# Kinases captured by the XO44 probe from human RPE1 cells

RPE1 is a telomerase-immortalized, non-cancerous human retinal pigment epithelial cell line. XO44 is a promiscuous kinase probe that covalently reacts with a conserved lysine in the ATP-binding pocket and carries an alkyne handle. Probe-labelled proteins from treated cells are clicked to biotin-azide and enriched on streptavidin beads, and cells given vehicle without probe provide the background.

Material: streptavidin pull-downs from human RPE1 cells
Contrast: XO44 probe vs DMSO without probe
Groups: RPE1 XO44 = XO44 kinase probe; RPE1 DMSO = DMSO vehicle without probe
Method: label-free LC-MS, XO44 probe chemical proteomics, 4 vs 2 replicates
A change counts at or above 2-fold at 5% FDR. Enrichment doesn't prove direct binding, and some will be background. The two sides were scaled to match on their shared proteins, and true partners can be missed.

Of 73 proteins compared, 43 were enriched.

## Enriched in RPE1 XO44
gene	protein name	factor	consistent replicates
STK24	Serine/threonine-protein kinase 24	630x	4/4
CDK16	Cyclin-dependent kinase 16	280x	4/4
PAK2	Serine/threonine-protein kinase PAK 2	220x	4/4
YES1	Tyrosine-protein kinase Yes	90x	4/4
CDK1	Cyclin-dependent kinase 1	54x	4/4
RPS6KA3	Ribosomal protein S6 kinase alpha-3	46x	4/4
SLC16A3	Monocarboxylate transporter 4	8x	4/4
STK3	Serine/threonine-protein kinase 3	4.2x	4/4
CDK17	Cyclin-dependent kinase 17	3.3x	4/4
MAPK1	Mitogen-activated protein kinase 1	2.2x	4/4

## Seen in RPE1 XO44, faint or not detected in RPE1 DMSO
gene	description	replicates detected
CDK5	Cyclin-dependent kinase 5	4/4
NEK9	Serine/threonine-protein kinase Nek9	4/4
AURKA	Aurora kinase A	4/4
MAP2K2	Dual specificity mitogen-activated protein kinase kinase 2	4/4
SRC	Proto-oncogene tyrosine-protein kinase Src	4/4
CDK4	Cyclin-dependent kinase 4	4/4
STK38	Serine/threonine-protein kinase 38	4/4
MAP2K1	Dual specificity mitogen-activated protein kinase kinase 1	4/4
MYLK	Myosin light chain kinase, smooth muscle	4/4
PFKL	ATP-dependent 6-phosphofructokinase, liver type	4/4
STK25	Serine/threonine-protein kinase 25	4/4
LIMK1	LIM domain kinase 1	4/4
PRKAA2	5'-AMP-activated protein kinase catalytic subunit alpha-2	4/4
CDK9	Cyclin-dependent kinase 9	4/4
STK33	Serine/threonine-protein kinase 33	4/4
CAMKK1	Calcium/calmodulin-dependent protein kinase kinase 1	4/4
RPS6KA4	Ribosomal protein S6 kinase alpha-4	4/4
IRAK4	Interleukin-1 receptor-associated kinase 4	4/4
STK35	Serine/threonine-protein kinase 35	4/4
TBK1	Serine/threonine-protein kinase TBK1	4/4
STK39	STE20/SPS1-related proline-alanine-rich protein kinase	4/4
SLC16A7	Monocarboxylate transporter 2	4/4
ABCC1	Multidrug resistance-associated protein 1	4/4
CAMK1	Calcium/calmodulin-dependent protein kinase type 1	4/4
MAPK13	Mitogen-activated protein kinase 13	4/4
CDK6	Cyclin-dependent kinase 6	4/4
IRAK1	Interleukin-1 receptor-associated kinase 1	4/4
CDK13	Cyclin-dependent kinase 13	4/4
MAP3K4	Mitogen-activated protein kinase kinase kinase 4	4/4
LIMK2	LIM domain kinase 2	4/4
MGLL	Monoglyceride lipase	4/4
MAST2	Microtubule-associated serine/threonine-protein kinase 2	4/4
SGK3	Serine/threonine-protein kinase Sgk3	4/4

The enriched proteins span several kinase families. They include cyclin-dependent kinases (CDK1, CDK4, CDK5, CDK16, CDK17), STE-group kinases (STK24, STK25, STK3, PAK2, MAP2K1, MAP2K2) and the Src-family members SRC and YES1. A few non-kinases are also picked up, such as the monocarboxylate transporters SLC16A3 and SLC16A7 and monoglyceride lipase. These likely reflect off-target reactivity of the probe.